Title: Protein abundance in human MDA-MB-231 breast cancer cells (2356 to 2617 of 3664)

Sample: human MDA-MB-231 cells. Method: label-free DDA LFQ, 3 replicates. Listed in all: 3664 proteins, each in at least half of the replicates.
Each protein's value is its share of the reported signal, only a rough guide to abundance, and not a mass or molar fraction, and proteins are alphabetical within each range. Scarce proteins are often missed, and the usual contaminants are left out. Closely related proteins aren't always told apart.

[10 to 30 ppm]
gene_name,description
AARSD1,Alanyl-tRNA editing protein Aarsd1
ABCB7,"Iron-sulfur clusters transporter ABCB7, mitochondrial"
ACOX1,Peroxisomal acyl-coenzyme A oxidase 1
ACTR1B,Beta-centractin
AGFG1,Arf-GAP domain and FG repeat-containing protein 1
ALG1,Chitobiosyldiphosphodolichol beta-mannosyltransferase
ALG2,"Alpha-1,3/1,6-mannosyltransferase ALG2"
ALKBH5,RNA demethylase ALKBH5
ANAPC7,Anaphase-promoting complex subunit 7
ARAP1,"Arf-GAP with Rho-GAP domain, ANK repeat and PH domain-containing protein 1"
ARFGAP2,ADP-ribosylation factor GTPase-activating protein 2
ARHGAP17,Rho GTPase-activating protein 17
ARHGAP45,Rho GTPase-activating protein 45
ARID1A,AT-rich interactive domain-containing protein 1A
ARL2,ADP-ribosylation factor-like protein 2
ARL8B,ADP-ribosylation factor-like protein 8B
ARPP19,cAMP-regulated phosphoprotein 19
ATP2B4,Plasma membrane calcium-transporting ATPase 4
ATP2C1,Calcium-transporting ATPase type 2C member 1
ATP6V1E1,V-type proton ATPase subunit E 1
AUP1,Lipid droplet-regulating VLDL assembly factor AUP1
BCL2L1,Bcl-2-like protein 1
BDH1,"D-beta-hydroxybutyrate dehydrogenase, mitochondrial"
BOD1L1,Biorientation of chromosomes in cell division protein 1-like 1
BROX,BRO1 domain-containing protein BROX
C12orf57,Protein C10
CALCOCO2,Calcium-binding and coiled-coil domain-containing protein 2
CAMK2D,Calcium/calmodulin-dependent protein kinase type II subunit delta
CCS,Copper chaperone for superoxide dismutase
CD46,Membrane cofactor protein
CDC42BPB,Serine/threonine-protein kinase MRCK beta
CGAS,Cyclic GMP-AMP synthase
CHID1,Chitinase domain-containing protein 1
CHLSN,Protein cholesin
CHMP2A,Charged multivesicular body protein 2a
CHMP3,Charged multivesicular body protein 3
CHMP5,Charged multivesicular body protein 5
CISD1,CDGSH iron-sulfur domain-containing protein 1
CMC2,COX assembly mitochondrial protein 2 homolog
CMTR1,Cap-specific mRNA (nucleoside-2'-O-)-methyltransferase 1
COA3,"Cytochrome c oxidase assembly factor 3 homolog, mitochondrial"
COA4,"Cytochrome c oxidase assembly factor 4 homolog, mitochondrial"
COMMD9,COMM domain-containing protein 9
COX20,"Cytochrome c oxidase assembly protein COX20, mitochondrial"
CPSF2,Cleavage and polyadenylation specificity factor subunit 2
CRIM1,Cysteine-rich motor neuron 1 protein
CRNKL1,Crooked neck-like protein 1
CTR9,RNA polymerase-associated protein CTR9 homolog
CWC15,Spliceosome-associated protein CWC15 homolog
CYP51A1,Lanosterol 14-alpha demethylase
DAG1,Dystroglycan 1
DDX10,Probable ATP-dependent RNA helicase DDX10
DDX56,Probable ATP-dependent RNA helicase DDX56
DHFR,Dihydrofolate reductase
DHPS,Deoxyhypusine synthase
DHRS7,Dehydrogenase/reductase SDR family member 7
DHRS7B,Dehydrogenase/reductase SDR family member 7B
DNAAF5,Dynein axonemal assembly factor 5
DNAJA3,"DnaJ homolog subfamily A member 3, mitochondrial"
DNAJC5,DnaJ homolog subfamily C member 5
DR1,Protein Dr1
DRG2,Developmentally-regulated GTP-binding protein 2
DYNLT1,Dynein light chain Tctex-type 1
ECHDC1,Ethylmalonyl-CoA decarboxylase
EIF1AD,Probable RNA-binding protein EIF1AD
ELP1,Elongator complex protein 1
EMC7,Endoplasmic reticulum membrane protein complex subunit 7
EMC8,ER membrane protein complex subunit 8
ENY2,Transcription and mRNA export factor ENY2
EPN1,Epsin-1
ERCC6L,DNA excision repair protein ERCC-6-like
EXOC4,Exocyst complex component 4
EXOSC1,Exosome complex component CSL4
EXOSC8,Exosome complex component RRP43
EXOSC9,Exosome complex component RRP45
FADD,FAS-associated death domain protein
FAF1,FAS-associated factor 1
FAM136A,Protein FAM136A
FIS1,Mitochondrial fission 1 protein
FNDC3B,Fibronectin type III domain-containing protein 3B
FOSL1,Fos-related antigen 1
FUT8,"Alpha-(1,6)-fucosyltransferase"
GATAD2B,Transcriptional repressor p66-beta
GEMIN4,Gem-associated protein 4
GLRX,Glutaredoxin-1
GMPR2,GMP reductase 2
GOLGA4,Golgin subfamily A member 4
GOLGA5,Golgin subfamily A member 5
GOLPH3,Golgi phosphoprotein 3
GOPC,Golgi-associated PDZ and coiled-coil motif-containing protein
GPKOW,G-patch domain and KOW motifs-containing protein
GPN1,GPN-loop GTPase 1
GSK3B,Glycogen synthase kinase-3 beta
GTF2F1,General transcription factor IIF subunit 1
GTF3C4,General transcription factor 3C polypeptide 4
GUK1,Guanylate kinase
HEXA,Beta-hexosaminidase subunit alpha
HGH1,Protein HGH1 homolog
HTRA2,"Serine protease HTRA2, mitochondrial"
IFIT3,Interferon-induced protein with tetratricopeptide repeats 3
IFIT5,Interferon-induced protein with tetratricopeptide repeats 5
IMPDH1,Inosine-5'-monophosphate dehydrogenase 1
INTS3,Integrator complex subunit 3
IPO11,Importin-11
IRF2BP2,Interferon regulatory factor 2-binding protein 2
IWS1,Protein IWS1 homolog
JAGN1,Protein jagunal homolog 1
KIAA1217,Sickle tail protein homolog
KIF20A,Kinesin-like protein KIF20A
KIF2A,Kinesin-like protein KIF2A
LEMD3,Inner nuclear membrane protein Man1
LIMS1,LIM and senescent cell antigen-like-containing domain protein 1
LNPEP,Leucyl-cystinyl aminopeptidase
LNPK,Endoplasmic reticulum junction formation protein lunapark
LRBA,Lipopolysaccharide-responsive and beige-like anchor protein
LRRFIP2,Leucine-rich repeat flightless-interacting protein 2
MAP2K3,Dual specificity mitogen-activated protein kinase kinase 3
MAPKAPK2,MAP kinase-activated protein kinase 2
MBD3,Methyl-CpG-binding domain protein 3
MCCC1,"Methylcrotonoyl-CoA carboxylase subunit alpha, mitochondrial"
MEA1,Male-enhanced antigen 1
MFF,Mitochondrial fission factor
MGME1,Mitochondrial genome maintenance exonuclease 1
MICOS13,MICOS complex subunit MIC13
MPHOSPH10,U3 small nucleolar ribonucleoprotein protein MPP10
MRI1,Methylthioribose-1-phosphate isomerase
MRM3,"rRNA methyltransferase 3, mitochondrial"
MRPL14,Large ribosomal subunit protein uL14m
MRPL18,Large ribosomal subunit protein uL18m
MRPL19,Large ribosomal subunit protein bL19m
MRPL2,Large ribosomal subunit protein uL2m
MRPL24,Large ribosomal subunit protein uL24m
MRPL40,Large ribosomal subunit protein mL40
MRPL45,Large ribosomal subunit protein mL45
MRPL49,Large ribosomal subunit protein mL49
MRPS18A,Large ribosomal subunit protein mL66
MRPS9,Small ribosomal subunit protein uS9m
MTHFD2,"Bifunctional methylenetetrahydrofolate dehydrogenase/cyclohydrolase, mitochondrial"
MTOR,Serine/threonine-protein kinase mTOR
MXRA7,Matrix-remodeling-associated protein 7
NDUFB11,"NADH dehydrogenase [ubiquinone] 1 beta subcomplex subunit 11, mitochondrial"
NDUFB7,NADH dehydrogenase [ubiquinone] 1 beta subcomplex subunit 7
NDUFB9,NADH dehydrogenase [ubiquinone] 1 beta subcomplex subunit 9
NDUFV2,"NADH dehydrogenase [ubiquinone] flavoprotein 2, mitochondrial"
NELFCD,Negative elongation factor C/D
NEMF,Ribosome quality control complex subunit NEMF
NFKB2,Nuclear factor NF-kappa-B p100 subunit
NKRF,NF-kappa-B-repressing factor
NLN,"Neurolysin, mitochondrial"
NMD3,60S ribosomal export protein NMD3
NOL10,Nucleolar protein 10
NOL9,Polynucleotide 5'-hydroxyl-kinase NOL9
NOP14,Nucleolar protein 14
NOP53,Ribosome biogenesis protein NOP53
NSA2,Ribosome biogenesis protein NSA2 homolog
NUDT2,Bis(5'-nucleosyl)-tetraphosphatase [asymmetrical]
NUP35,Nucleoporin NUP35
OSTF1,Osteoclast-stimulating factor 1
PACS1,Phosphofurin acidic cluster sorting protein 1
PACSIN3,Protein kinase C and casein kinase substrate in neurons protein 3
PARD6B,Partitioning defective 6 homolog beta
PAXX,Protein PAXX
PCLAF,PCNA-associated factor
PCYT2,Ethanolamine-phosphate cytidylyltransferase
PDZD11,PDZ domain-containing protein 11
PEF1,Peflin
PHF3,PHD finger protein 3
PHF6,PHD finger protein 6
PHIP,PH-interacting protein
PNO1,RNA-binding protein PNO1
POLR1D,DNA-directed RNA polymerases I and III subunit RPAC2
POLR1E,DNA-directed RNA polymerase I subunit RPA49
POLR2I,DNA-directed RNA polymerase II subunit RPB9
POM121C,Nuclear envelope pore membrane protein POM 121C
PPAN,Suppressor of SWI4 1 homolog
PPIG,Peptidyl-prolyl cis-trans isomerase G
PPIL4,Peptidyl-prolyl cis-trans isomerase-like 4
PPP1R10,Serine/threonine-protein phosphatase 1 regulatory subunit 10
PPP1R2/PPP1R2B,Protein phosphatase inhibitor 2
PPP1R8,Nuclear inhibitor of protein phosphatase 1
PPP2R5E,Serine/threonine-protein phosphatase 2A 56 kDa regulatory subunit epsilon isoform
PSMB3,Proteasome subunit beta type-3
PSMB4,Proteasome subunit beta type-4
PTPN14,Tyrosine-protein phosphatase non-receptor type 14
PTPRJ,Receptor-type tyrosine-protein phosphatase eta
PTRHD1,Putative peptidyl-tRNA hydrolase PTRHD1
PURB,Transcriptional regulator protein Pur-beta
PXK,PX domain-containing protein kinase-like protein
PYM1,Partner of Y14 and mago
RAB34,Ras-related protein Rab-34
RAB3GAP2,Rab3 GTPase-activating protein non-catalytic subunit
RAB5B,Ras-related protein Rab-5B
RABL3,Rab-like protein 3
RBFOX2/RBFOX1,RNA binding protein fox-1 homolog 2
RBM34,RNA-binding protein 34
RBM42,RNA-binding protein 42
RBPJ,Recombining binding protein suppressor of hairless
RING1,E3 ubiquitin-protein ligase RING1
RIPK1,Receptor-interacting serine/threonine-protein kinase 1
RNF213,E3 ubiquitin-protein ligase RNF213
RNF214,RING finger protein 214
ROCK1,Rho-associated protein kinase 1
RPAP3,RNA polymerase II-associated protein 3
RPP30,Ribonuclease P protein subunit p30
RPS27L,Ribosomal protein eS27-like
RTCA,RNA 3'-terminal phosphate cyclase
SCAF11,Protein SCAF11
SCAMP4,Secretory carrier-associated membrane protein 4
SCOC,Short coiled-coil protein
SDAD1,Protein SDA1 homolog
SEC24A,Protein transport protein Sec24A
SEPTIN8,Septin-8
SHTN1,Shootin-1
SKIC8,Superkiller complex protein 8
SLC27A4,Long-chain fatty acid transport protein 4
SLC30A1,Proton-coupled zinc antiporter SLC30A1
SLC4A1AP,Kanadaptin
SLC7A1,High affinity cationic amino acid transporter 1
SMARCA1,SWI/SNF-related matrix-associated actin-dependent regulator of chromatin subfamily A member 1
SMARCB1,SWI/SNF-related matrix-associated actin-dependent regulator of chromatin subfamily B member 1
SMARCD2,SWI/SNF-related matrix-associated actin-dependent regulator of chromatin subfamily D member 2
SMG9,Nonsense-mediated mRNA decay factor SMG9
SP100,Nuclear autoantigen Sp-100
SRA1,Steroid receptor RNA activator 1
SRGAP2,SLIT-ROBO Rho GTPase-activating protein 2
SSU72,RNA polymerase II subunit A C-terminal domain phosphatase SSU72
STX12,Syntaxin-12
STX4,Syntaxin-4
STX5,Syntaxin-5
STXBP3,Syntaxin-binding protein 3
SZRD1,SUZ RNA-binding domain-containing
TACC1,Transforming acidic coiled-coil-containing protein 1
TBCC,Tubulin-specific chaperone C
THEM6,Protein THEM6
TIMP1,Metalloproteinase inhibitor 1
TM9SF1,Transmembrane 9 superfamily member 1
TMEM30A,Cell cycle control protein 50A
TMX3,Protein disulfide-isomerase TMX3
TOLLIP,Toll-interacting protein
TRAF2,TNF receptor-associated factor 2
TRAPPC3,Trafficking protein particle complex subunit 3
TRIO,Triple functional domain protein
TRMT6,tRNA (adenine(58)-N(1))-methyltransferase non-catalytic subunit TRM6
TXN2,"Thioredoxin, mitochondrial"
UBA5,Ubiquitin-like modifier-activating enzyme 5
UBAP2,Ubiquitin-associated protein 2
UBE3A,Ubiquitin-protein ligase E3A
UBE4A,Ubiquitin conjugation factor E4 A
UFL1,E3 UFM1-protein ligase 1
UQCR10,Cytochrome b-c1 complex subunit 9
USP47,Ubiquitin carboxyl-terminal hydrolase 47
UTP15,U3 small nucleolar RNA-associated protein 15 homolog
VAV2,Guanine nucleotide exchange factor VAV2
VPS28,Vacuolar protein sorting-associated protein 28 homolog
VPS4A,Vacuolar protein sorting-associated protein 4A
WDR26,WD repeat-containing protein 26
WDR44,WD repeat-containing protein 44
WDR6,tRNA (34-2'-O)-methyltransferase regulator WDR6
XAB2,Pre-mRNA-splicing factor SYF1
YIF1A,Protein YIF1A
YME1L1,ATP-dependent zinc metalloprotease YME1L1
ZNF706,Zinc finger protein 706